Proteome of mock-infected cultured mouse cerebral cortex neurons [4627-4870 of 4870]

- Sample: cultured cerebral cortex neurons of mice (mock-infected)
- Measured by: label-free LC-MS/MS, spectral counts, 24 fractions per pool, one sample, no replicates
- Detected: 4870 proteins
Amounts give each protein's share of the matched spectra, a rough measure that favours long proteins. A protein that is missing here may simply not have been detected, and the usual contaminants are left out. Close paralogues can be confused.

4627. Bcor (BCL-6 corepressor) [Q8CGN4] — 17 ppm
4628. Snrnp27 (U4/U6.U5 small nuclear ribonucleoprotein 27 kDa protein) [Q8K194] — 17 ppm
4629. Actn2 (Alpha-actinin-2) [Q9JI91] — 17 ppm
4630. Fbxo7 (F-box only protein 7) [Q3U7U3] — 17 ppm
4631. Hint3 (Adenosine 5'-monophosphoramidase HINT3) [Q9CPS6] — 17 ppm
4632. Tmco1 (Calcium load-activated calcium channel) [Q921L3] — 17 ppm
4633. Naaa (N-acylethanolamine-hydrolyzing acid amidase) [Q9D7V9] — 17 ppm
4634. Xxylt1 (Xyloside xylosyltransferase 1) [Q3U4G3] — 17 ppm
4635. Slc2a13 (Proton myo-inositol cotransporter) [Q3UHK1] — 17 ppm
4636. Secisbp2l (Selenocysteine insertion sequence-binding protein 2-like) [Q6A098] — 17 ppm
4637. Phkb (Phosphorylase b kinase regulatory subunit beta) [Q7TSH2] — 17 ppm
4638. Rasa2 (Ras GTPase-activating protein 2) [P58069] — 17 ppm
4639. Rimklb (Beta-citrylglutamate synthase B) [Q80WS1] — 17 ppm
4640. Rilpl1 (RILP-like protein 1) [Q9JJC6] — 17 ppm
4641. Rit2 (GTP-binding protein Rit2) [P70425] — 17 ppm
4642. Fam120b (Constitutive coactivator of peroxisome proliferator-activated receptor gamma) [Q6RI63] — 17 ppm
4643. Helb (DNA helicase B) [Q6NVF4] — 17 ppm
4644. Sst (Somatostatin) [P60041] — 17 ppm
4645. Syt11 (Synaptotagmin-11) [Q9R0N3] — 17 ppm
4646. Cpt1a (Carnitine O-palmitoyltransferase 1, liver isoform) [P97742] — 17 ppm
4647. Zfand3 (AN1-type zinc finger protein 3) [Q497H0] — 17 ppm
4648. Entpd5 (Ectonucleoside triphosphate diphosphohydrolase 5) [Q9WUZ9] — 17 ppm
4649. Gpc4 (Glypican-4) [P51655] — 17 ppm
4650. Eif2ak3 (Eukaryotic translation initiation factor 2-alpha kinase 3) [Q9Z2B5] — 17 ppm
4651. Mid1 (E3 ubiquitin-protein ligase Midline-1) [O70583] — 17 ppm
4652. Rab3d (Ras-related protein Rab-3D) [P35276] — 17 ppm
4653. Mboat7 (Membrane-bound acylglycerophosphatidylinositol O-acyltransferase MBOAT7) [Q8CHK3] — 17 ppm
4654. Ndc80 (Kinetochore protein NDC80 homolog) [Q9D0F1] — 17 ppm
4655. Nubpl (Iron-sulfur cluster transfer protein NUBPL) [Q9CWD8] — 17 ppm
4656. Nipa1 (Magnesium transporter NIPA1) [Q8BHK1] — 17 ppm
4657. Shq1 (Protein SHQ1 homolog) [Q7TMX5] — 17 ppm
4658. Smg5 (Nonsense-mediated mRNA decay factor SMG5) [Q6ZPY2] — 17 ppm
4659. Prkag2 (5'-AMP-activated protein kinase subunit gamma-2) [Q91WG5] — 17 ppm
4660. Cdc42ep3 (Cdc42 effector protein 3) [Q9CQC5] — 17 ppm
4661. Ggcx (Vitamin K-dependent gamma-carboxylase) [Q9QYC7] — 17 ppm
4662. Arl6ip6 (ADP-ribosylation factor-like protein 6-interacting protein 6) [Q8BH07] — 17 ppm
4663. Cep250 (Centrosome-associated protein CEP250) [Q60952] — 17 ppm
4664. Csnk1g3 (Casein kinase I isoform gamma-3) [Q8C4X2] — 17 ppm
4665. Tmem127 (Transmembrane protein 127) [Q8BGP5] — 17 ppm
4666. Usp46 (Ubiquitin carboxyl-terminal hydrolase 46) [P62069] — 17 ppm
4667. Ubac2 (Ubiquitin-associated domain-containing protein 2) [Q8R1K1] — 17 ppm
4668. Vav2 (Guanine nucleotide exchange factor VAV2) [Q60992] — 17 ppm
4669. Comtd1 (Catechol O-methyltransferase domain-containing protein 1) [Q8BIG7] — 17 ppm
4670. Pigo (GPI ethanolamine phosphate transferase 3, catalytic subunit) [Q9JJI6] — 17 ppm
4671. Nt5m (5'(3')-deoxyribonucleotidase, mitochondrial) [Q8VCE6] — 17 ppm
4672. Ldb2 (LIM domain-binding protein 2) [O55203] — 17 ppm
4673. Tk2 (Thymidine kinase 2, mitochondrial) [Q9R088] — 17 ppm
4674. Naa20 (N-alpha-acetyltransferase 20) [P61600] — 17 ppm
4675. Myo1c (Unconventional myosin-Ic) [Q9WTI7] — 17 ppm
4676. Evi5 (Ecotropic viral integration site 5 protein) [P97366] — 17 ppm
4677. Casp7 (Caspase-7) [P97864] — 17 ppm
4678. Dync2li1 (Cytoplasmic dynein 2 light intermediate chain 1) [Q8K0T2] — 17 ppm
4679. Lrrc8c (Volume-regulated anion channel subunit LRRC8C) [Q8R502] — 17 ppm
4680. Sox4 (Transcription factor SOX-4) [Q06831] — 17 ppm
4681. Kiaa2013 (Uncharacterized protein KIAA2013) [Q91X21] — 17 ppm
4682. Hdhd5 (Haloacid dehalogenase-like hydrolase domain-containing 5) [Q91WM2] — 17 ppm
4683. Cnnm4 (Metal transporter CNNM4) [Q69ZF7] — 17 ppm
4684. Phf23 (PHD finger protein 23) [Q8BSN5] — 17 ppm
4685. Gtpbp8 (GTP-binding protein 8) [Q9CY28] — 17 ppm
4686. Gpc1 (Glypican-1) [Q9QZF2] — 17 ppm
4687. Q91WE4 (UPF0729 protein C18orf32 homolog) — 17 ppm
4688. Frs2 (Fibroblast growth factor receptor substrate 2) [Q8C180] — 17 ppm
4689. Fzd3 (Frizzled-3) [Q61086] — 17 ppm
4690. Msl2 (E3 ubiquitin-protein ligase MSL2) [Q69ZF8] — 17 ppm
4691. Npl (N-acetylneuraminate lyase) [Q9DCJ9] — 17 ppm
4692. Nudt14 (Uridine diphosphate glucose pyrophosphatase NUDT14) [Q9D142] — 17 ppm
4693. Osbpl3 (Oxysterol-binding protein-related protein 3) [Q9DBS9] — 17 ppm
4694. Pecr (Peroxisomal trans-2-enoyl-CoA reductase) [Q99MZ7] — 17 ppm
4695. Sdr39u1 (Epimerase family protein SDR39U1) [Q5M8N4] — 17 ppm
4696. Cnot6 (CCR4-NOT transcription complex subunit 6) [Q8K3P5] — 17 ppm
4697. Rnasel (2-5A-dependent ribonuclease) [Q05921] — 17 ppm
4698. St7 (Suppressor of tumorigenicity 7 protein) [Q99M96] — 17 ppm
4699. Elp5 (Elongator complex protein 5) [Q99L85] — 17 ppm
4700. Orc5 (Origin recognition complex subunit 5) [Q9WUV0] — 17 ppm
4701. Glipr2 (Golgi-associated plant pathogenesis-related protein 1) [Q9CYL5] — 17 ppm
4702. Mrpl42 (Large ribosomal subunit protein mL42) [Q9CPV3] — 17 ppm
4703. Tnk2 (Activated CDC42 kinase 1) [O54967] — 17 ppm
4704. Dpp10 (Inactive dipeptidyl peptidase 10) [Q6NXK7] — 17 ppm
4705. Pkia (cAMP-dependent protein kinase inhibitor alpha) [P63248] — 17 ppm
4706. Pigx (GPI alpha-1,4-mannosyltransferase I, stabilizing subunit) [Q99LV7] — 17 ppm
4707. Arf3 (ADP-ribosylation factor 3) [P61205] — 17 ppm
4708. Rabggtb (Geranylgeranyl transferase type-2 subunit beta) [P53612] — 17 ppm
4709. Tet2 (Methylcytosine dioxygenase TET2) [Q4JK59] — 17 ppm
4710. Tmem131 (Transmembrane protein 131) [O70472] — 17 ppm
4711. Wdr24 (GATOR2 complex protein WDR24) [Q8CFJ9] — 17 ppm
4712. Cemip2 (Cell surface hyaluronidase) [Q5FWI3] — 17 ppm
4713. Tbc1d22a (TBC1 domain family member 22A) [Q8R5A6] — 17 ppm
4714. Nr3c1 (Glucocorticoid receptor) [P06537] — 17 ppm
4715. Dpf3 (Zinc finger protein DPF3) [P58269] — 17 ppm
4716. Q9D9H8 (Mitochondrial protein C2orf69 homolog) — 17 ppm
4717. Acsl5 (Long-chain-fatty-acid--CoA ligase 5) [Q8JZR0] — 17 ppm
4718. Ccs (Copper chaperone for superoxide dismutase) [Q9WU84] — 17 ppm
4719. C3 (Complement C3) [P01027] — 17 ppm
4720. Chrac1 (Chromatin accessibility complex protein 1) [Q9JKP8] — 17 ppm
4721. Haus3 (HAUS augmin-like complex subunit 3) [Q8QZX2] — 17 ppm
4722. Lclat1 (Lysocardiolipin acyltransferase 1) [Q3UN02] — 17 ppm
4723. Ap4b1 (AP-4 complex subunit beta-1) [Q9WV76] — 17 ppm
4724. Rpp38 (Ribonuclease P protein subunit p38) [Q80UU2] — 17 ppm
4725. Ccdc86 (Coiled-coil domain-containing protein 86) [Q9JJ89] — 17 ppm
4726. Trak1 (Trafficking kinesin-binding protein 1) [Q6PD31] — 17 ppm
4727. Snph (Syntaphilin) [Q80U23] — 17 ppm
4728. Lemd2 (LEM domain-containing protein 2) [Q6DVA0] — 17 ppm
4729. Nol4 (Nucleolar protein 4) [P60954] — 17 ppm
4730. Psmd10 (26S proteasome non-ATPase regulatory subunit 10) [Q9Z2X2] — 17 ppm
4731. Lsm5 (U6 snRNA-associated Sm-like protein LSm5) [P62322] — 17 ppm
4732. Gtf2h3 (General transcription factor IIH subunit 3) [Q8VD76] — 17 ppm
4733. Ephb3 (Ephrin type-B receptor 3) [P54754] — 17 ppm
4734. Tmeff1 (Tomoregulin-1) [Q6PFE7] — 17 ppm
4735. Clcn3 (H(+)/Cl(-) exchange transporter 3) [P51791] — 17 ppm
4736. Mrpl30 (Large ribosomal subunit protein uL30m) [Q9D7N6] — 17 ppm
4737. Taf8 (Transcription initiation factor TFIID subunit 8) [Q9EQH4] — 17 ppm
4738. Gtdc1 (tRNA-queuosine alpha-mannosyltransferase) [Q8BW56] — 17 ppm
4739. Mrpl27 (Large ribosomal subunit protein bL27m) [Q99N92] — 17 ppm
4740. Atp11a (Phospholipid-transporting ATPase IH) [P98197] — 17 ppm
4741. Kif22 (Kinesin-like protein KIF22) [Q3V300] — 17 ppm
4742. Sall3 (Sal-like protein 3) [Q62255] — 17 ppm
4743. Gnal (Guanine nucleotide-binding protein G(olf) subunit alpha) [Q8CGK7] — 17 ppm
4744. Sap30 (Histone deacetylase complex subunit SAP30) [O88574] — 17 ppm
4745. Mphosph6 (M-phase phosphoprotein 6) [Q9D1Q1] — 13 ppm
4746. Tent4b (Terminal nucleotidyltransferase 4B) [Q68ED3] — 13 ppm
4747. Csdc2 (Cold shock domain-containing protein C2) [Q91YQ3] — 13 ppm
4748. Papolg (Poly(A) polymerase gamma) [Q6PCL9] — 13 ppm
4749. Tmem131l (Transmembrane protein 131-like) [Q3U3D7] — 13 ppm
4750. Gria3/Gria4 (Glutamate receptor 3) [Q9Z2W9] — 13 ppm
4751. Anxa1 (Annexin A1) [P10107] — 13 ppm
4752. Usf2 (Upstream stimulatory factor 2) [Q64705] — 13 ppm
4753. Luzp1 (Leucine zipper protein 1) [Q8R4U7] — 13 ppm
4754. Fsip2 (Fibrous sheath-interacting protein 2) [A2ARZ3] — 13 ppm
4755. Ankrd49 (Ankyrin repeat domain-containing protein 49) [Q8VE42] — 13 ppm
4756. Znhit2 (Zinc finger HIT domain-containing protein 2) [Q9QY66] — 13 ppm
4757. Ube2e3 (Ubiquitin-conjugating enzyme E2 E3) [P52483] — 13 ppm
4758. Cgn (Cingulin) [P59242] — 13 ppm
4759. Pdcd2 (Programmed cell death protein 2) [P46718] — 13 ppm
4760. Dcun1d3 (DCN1-like protein 3) [Q8K0V2] — 13 ppm
4761. Pald1 (Paladin) [P70261] — 13 ppm
4762. Sema4f (Semaphorin-4F) [Q9Z123] — 13 ppm
4763. Cep135 (Centrosomal protein of 135 kDa) [Q6P5D4] — 13 ppm
4764. Myo1e/Myo1f (Unconventional myosin-Ie) [E9Q634] — 13 ppm
4765. Trim44 (Tripartite motif-containing protein 44) [Q9QXA7] — 13 ppm
4766. Znf48 (Zinc finger protein 48) [Q3US17] — 13 ppm
4767. Sidt2 (SID1 transmembrane family member 2) [Q8CIF6] — 13 ppm
4768. Thbs1 (Thrombospondin-1) [P35441] — 13 ppm
4769. Palld (Palladin) [Q9ET54] — 13 ppm
4770. Zranb1 (Ubiquitin thioesterase Zranb1) [Q7M760] — 13 ppm
4771. Selenos (Selenoprotein S) [Q9BCZ4] — 13 ppm
4772. B3galnt1 (UDP-GalNAc:beta-1,3-N-acetylgalactosaminyltransferase 1) [Q920V1] — 13 ppm
4773. Larp6 (La-related protein 6) [Q8BN59] — 13 ppm
4774. Snx8 (Sorting nexin-8) [Q8CFD4] — 13 ppm
4775. S100a9 (Protein S100-A9) [P31725] — 13 ppm
4776. Bola3 (BolA-like protein 3) [Q8CEI1] — 13 ppm
4777. H2bc4/H2bc9/H2bc14/… (Histone H2B type 1-C/E/G) [Q6ZWY9] — 13 ppm
4778. Mrpl48 (Large ribosomal subunit protein mL48) [Q8JZS9] — 13 ppm
4779. Svbp (Small vasohibin-binding protein) [Q99LQ4] — 13 ppm
4780. Pcdhga4 (Protocadherin gamma-A4) [Q91XY4] — 13 ppm
4781. Atxn1l (Ataxin-1-like) [P0C7T6] — 13 ppm
4782. Prkcd (Protein kinase C delta type) [P28867] — 13 ppm
4783. Fuca1 (Tissue alpha-L-fucosidase) [Q99LJ1] — 13 ppm
4784. Bend6 (BEN domain-containing protein 6) [Q6PFX2] — 13 ppm
4785. Dock10 (Dedicator of cytokinesis protein 10) [Q8BZN6] — 13 ppm
4786. Scrn3 (Secernin-3) [Q3TMH2] — 13 ppm
4787. Mpp7 (MAGUK p55 subfamily member 7) [Q8BVD5] — 13 ppm
4788. Pex16 (Peroxisomal membrane protein PEX16) [Q91XC9] — 13 ppm
4789. H2-K1 (H-2 class I histocompatibility antigen, K-B alpha chain) [P01901] — 13 ppm
4790. Kctd20 (BTB/POZ domain-containing protein KCTD20) [Q8CDD8] — 13 ppm
4791. Dcun1d4 (DCN1-like protein 4) [Q8CCA0] — 13 ppm
4792. Vcan (Versican core protein) [Q62059] — 13 ppm
4793. Clybl (Citramalyl-CoA lyase, mitochondrial) [Q8R4N0] — 13 ppm
4794. Arhgef6/Arhgef7 (Rho guanine nucleotide exchange factor 6) [Q8K4I3] — 13 ppm
4795. Myt1 (Myelin transcription factor 1) [Q8CFC2] — 13 ppm
4796. Nob1 (RNA-binding protein NOB1) [Q8BW10] — 13 ppm
4797. Arhgap44 (Rho GTPase-activating protein 44) [Q5SSM3] — 13 ppm
4798. Pus10 (tRNA pseudouridine synthase Pus10) [Q9D3U0] — 13 ppm
4799. Snx25 (Sorting nexin-25) [Q3ZT31] — 13 ppm
4800. Itgb5 (Integrin beta-5) [O70309] — 13 ppm
4801. Hltf (Helicase-like transcription factor) [Q6PCN7] — 13 ppm
4802. Exd2 (Exonuclease 3'-5' domain-containing protein 2) [Q8VEG4] — 13 ppm
4803. Trappc2 (Trafficking protein particle complex subunit 2) [Q9CQP2] — 13 ppm
4804. Wdr83 (WD repeat domain-containing protein 83) [Q9DAJ4] — 13 ppm
4805. Ttc39c (Tetratricopeptide repeat protein 39C) [Q8VE09] — 13 ppm
4806. Usp20 (Ubiquitin carboxyl-terminal hydrolase 20) [Q8C6M1] — 13 ppm
4807. Efr3b (Protein EFR3 homolog B) [Q6ZQ18] — 13 ppm
4808. Macrod1 (ADP-ribose glycohydrolase MACROD1) [Q922B1] — 13 ppm
4809. Srrm4 (Serine/arginine repetitive matrix protein 4) [Q8BKA3] — 13 ppm
4810. Sec11c (Signal peptidase complex catalytic subunit SEC11C) [Q9D8V7] — 13 ppm
4811. Slc2a3 (Solute carrier family 2, facilitated glucose transporter member 3) [P32037] — 13 ppm
4812. Sult4a1 (Sulfotransferase 4A1) [P63046] — 13 ppm
4813. Polr3h (DNA-directed RNA polymerase III subunit RPC8) [Q9D2C6] — 13 ppm
4814. Trub1 (Pseudouridylate synthase TRUB1) [Q8C0D0] — 13 ppm
4815. Mtmr12 (Myotubularin-related protein 12) [Q80TA6] — 13 ppm
4816. Lratd1 (Protein LRATD1) [Q9D650] — 13 ppm
4817. Dnajc18 (DnaJ homolog subfamily C member 18) [Q9CZJ9] — 13 ppm
4818. Araf (Serine/threonine-protein kinase A-Raf) [P04627] — 13 ppm
4819. Foxj2 (Forkhead box protein J2) [Q9ES18] — 13 ppm
4820. Tnip1 (TNFAIP3-interacting protein 1) [Q9WUU8] — 13 ppm
4821. Otud5 (OTU domain-containing protein 5) [Q3U2S4] — 13 ppm
4822. Grk5 (G protein-coupled receptor kinase 5) [Q8VEB1] — 13 ppm
4823. Nek6 (Serine/threonine-protein kinase Nek6) [Q9ES70] — 13 ppm
4824. Rad18 (E3 ubiquitin-protein ligase RAD18) [Q9QXK2] — 13 ppm
4825. Serac1 (Protein SERAC1) [Q3U213] — 13 ppm
4826. Yy1 (Transcriptional repressor protein YY1) [Q00899] — 13 ppm
4827. Spcs1 (Signal peptidase complex subunit 1) [Q9D958] — 13 ppm
4828. Zfp91 (E3 ubiquitin-protein ligase ZFP91) [Q62511] — 13 ppm
4829. Slc39a10 (Zinc transporter ZIP10) [Q6P5F6] — 13 ppm
4830. Fbxl2 (F-box/LRR-repeat protein 2) [Q8BH16] — 13 ppm
4831. Arap2 (Arf-GAP with Rho-GAP domain, ANK repeat and PH domain-containing protein 2) [Q8BZ05] — 13 ppm
4832. Frmd4b (FERM domain-containing protein 4B) [Q920B0] — 13 ppm
4833. Ndufaf3 (NADH dehydrogenase [ubiquinone] 1 alpha subcomplex assembly factor 3) [Q9JKL4] — 13 ppm
4834. Mavs (Mitochondrial antiviral-signaling protein) [Q8VCF0] — 13 ppm
4835. Gabbr2 (Gamma-aminobutyric acid type B receptor subunit 2) [Q80T41] — 13 ppm
4836. Cdk5r1 (Cyclin-dependent kinase 5 activator 1) [P61809] — 13 ppm
4837. Znf451 (E3 SUMO-protein ligase ZNF451) [Q8C0P7] — 13 ppm
4838. Slc30a1 (Proton-coupled zinc antiporter SLC30A1) [Q60738] — 13 ppm
4839. Q9CRC3 (UPF0235 protein C15orf40 homolog) — 13 ppm
4840. Kansl1 (KAT8 regulatory NSL complex subunit 1) [Q80TG1] — 13 ppm
4841. Lyn (Tyrosine-protein kinase Lyn) [P25911] — 13 ppm
4842. Sirt7 (NAD-dependent protein deacetylase sirtuin-7) [Q8BKJ9] — 13 ppm
4843. Pet100 (Protein PET100 homolog, mitochondrial) [P0DJE0] — 13 ppm
4844. Maip1 (m-AAA protease-interacting protein 1, mitochondrial) [Q8BHE8] — 13 ppm
4845. Ift80 (Intraflagellar transport protein 80 homolog) [Q8K057] — 13 ppm
4846. Smurf2 (E3 ubiquitin-protein ligase SMURF2) [A2A5Z6] — 13 ppm
4847. Cntrob (Centrobin) [Q8CB62] — 13 ppm
4848. Dnah8 (Dynein axonemal heavy chain 8) [Q91XQ0] — 13 ppm
4849. Pik3cb (Phosphatidylinositol 4,5-bisphosphate 3-kinase catalytic subunit beta isoform) [Q8BTI9] — 13 ppm
4850. Scg2 (Secretogranin-2) [Q03517] — 13 ppm
4851. Rapgefl1 (Rap guanine nucleotide exchange factor-like 1) [Q68EF8] — 13 ppm
4852. Ube3b (Ubiquitin-protein ligase E3B) [Q9ES34] — 13 ppm
4853. Luzp2 (Leucine zipper protein 2) [Q8BGY3] — 13 ppm
4854. Afg1l (AFG1-like ATPase) [Q3V384] — 13 ppm
4855. Irgm1 (Immunity-related GTPase family M protein 1) [Q60766] — 13 ppm
4856. Dnajb2 (DnaJ homolog subfamily B member 2) [Q9QYI5] — 13 ppm
4857. Cntfr (Ciliary neurotrophic factor receptor subunit alpha) [O88507] — 13 ppm
4858. Rnaseh2c (Ribonuclease H2 subunit C) [Q9CQ18] — 13 ppm
4859. Nras (GTPase NRas) [P08556] — 13 ppm
4860. Selenok (Selenoprotein K) [Q9JLJ1] — 13 ppm
4861. Dctd (Deoxycytidylate deaminase) [Q8K2D6] — 13 ppm
4862. Fbxo25 (F-box only protein 25) [Q9D2Y6] — 13 ppm
4863. Ttc33 (Tetratricopeptide repeat protein 33) [Q9D6K7] — 13 ppm
4864. Polr2k (DNA-directed RNA polymerases I, II, and III subunit RPABC4) [Q63871] — 13 ppm
4865. Prom1 (Prominin-1) [O54990] — 13 ppm
4866. Frmd5 (FERM domain-containing protein 5) [Q6P5H6] — 13 ppm
4867. Aspm (Abnormal spindle-like microcephaly-associated protein homolog) [Q8CJ27] — 13 ppm
4868. Tle4 (Transducin-like enhancer protein 4) [Q62441] — 13 ppm
4869. Q9CR55 (UPF0547 protein C16orf87 homolog) — 13 ppm
4870. Slitrk4 (SLIT and NTRK-like protein 4) [Q810B8] — 13 ppm